**LPE O-16:1**

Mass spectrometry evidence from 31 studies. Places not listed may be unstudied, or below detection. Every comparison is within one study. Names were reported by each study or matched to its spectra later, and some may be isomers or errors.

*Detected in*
  liver (Mus musculus); 5 studies
  blood plasma (Homo sapiens); 2 studies
  left ventricle (Homo sapiens); 2 studies
  feces (Mus musculus); 2 studies
  skeletal muscle (Mus musculus); 2 studies
  skeletal muscle (Danio rerio); 1 study
  whole body (Haemonchus contortus); 1 study
  HEK293 cells (Homo sapiens); 1 study
  tongue (Homo sapiens); 1 study
  bone (Homo sapiens); 1 study
  brain organoids (Homo sapiens); 1 study
  intestinal lumen (Homo sapiens); 1 study
  stool (Homo sapiens); 1 study
  A549 cells (Homo sapiens); 1 study
  A549 cells (Homo sapiens with Rickettsia parkeri); 1 study
  feces (Homo sapiens); 1 study
  HCT116 spheroids (Homo sapiens); 1 study
  HT-29 spheroids (Homo sapiens); 1 study
  MIA PaCa-2 cells (Homo sapiens); 1 study
  blood (Homo sapiens); 1 study
  RCC4 cells (Homo sapiens); 1 study
  dorsolateral prefrontal cortex (Homo sapiens); 1 study
  brain (Mesocricetus auratus); 1 study
  C2C12 cells (Mus musculus); 1 study
  adrenal gland (Mus musculus); 1 study
  brain (Mus musculus); 1 study
  brown adipose tissue (Mus musculus); 1 study
  ear skin (Mus musculus); 1 study
  eye (Mus musculus); 1 study
  kidney (Mus musculus); 1 study
  small intestine (Mus musculus); 1 study
  testis (Mus musculus); 1 study
  white adipose tissue (Mus musculus); 1 study
  epididymal adipose tissue (Mus musculus); 1 study
  cerebral cortex (Mus musculus); 1 study
  gastroesophageal junction (Mus musculus); 1 study
  heart (Mus musculus); 1 study
  blood plasma (Mus musculus); 1 study
  lung (Mus musculus); 1 study
  blood serum (Mus musculus); 1 study
  bone marrow-derived macrophages (Mus musculus); 1 study
  CD8+ T cells (Mus musculus); 1 study
  optic chiasm (Xenopus laevis); 1 study
  optic tectum (Xenopus laevis); 1 study

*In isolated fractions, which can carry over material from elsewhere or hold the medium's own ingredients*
  skeletal muscle, mitochondria (Mus musculus); 1 study

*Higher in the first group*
  human iPSC-derived brain organoids; PTEN and TP53 knockout vs wild type, both 1 month old: 1.6-fold (n=5)
  feces of female C57BL/6J mice bearing subcutaneous tumors; high-cellulose purified diet vs low-fiber purified diet, both with anti-PD-1: 3.1-fold (n=6)
  feces of female C57BL/6J mice bearing subcutaneous tumors; high-cellulose purified diet with 8% inulin vs low-fiber purified diet, both with anti-PD-1: 1.9-fold (n=6)

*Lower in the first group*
  anterior midshaft tibial cortical bone of human female body donors; skeletonised bone after 219-872 days outdoors vs fresh bone before placement: 42-fold (n=4)
  bone marrow-derived macrophages from mice; LPS plus IFNγ vs untreated: 2.3-fold (n=4)
  activated splenic CD8+ T cells from mice, cultured 24 h with anti-CD3, anti-CD28 and IL-2; Pgd knockout vs Pgd flox/flox control: 1.8-fold (n=3)